== Rattus norvegicus Arse Arylsulfatase E ==

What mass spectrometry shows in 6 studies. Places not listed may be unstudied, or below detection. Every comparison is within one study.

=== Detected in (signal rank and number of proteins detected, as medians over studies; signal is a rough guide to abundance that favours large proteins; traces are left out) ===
* Sertoli cells; rank 870 of 4400 (1 study)
* R28 cells; rank 1200 of 4200 (1 study)
* oligodendrocyte precursor cells; rank 1900 of 3400 (1 study)
* heart; rank 3200 of 6700 (1 study)
* spermatocytes; rank 2900 of 4300 (1 study)

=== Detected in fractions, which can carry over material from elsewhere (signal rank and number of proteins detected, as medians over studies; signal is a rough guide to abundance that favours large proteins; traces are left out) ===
* L6 myoblasts, membranes; rank 820 of 6200 (1 study)

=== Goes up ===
* neonatal rat ventricular myocytes in culture; Tbx18 transduction vs GFP transduction: 1.7-fold (n=5)

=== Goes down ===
* membrane-enriched fraction of rat L6 myoblast cell line differentiated into myotubes; 7-day myotubes vs undifferentiated myoblasts: 1.8-fold (n=3)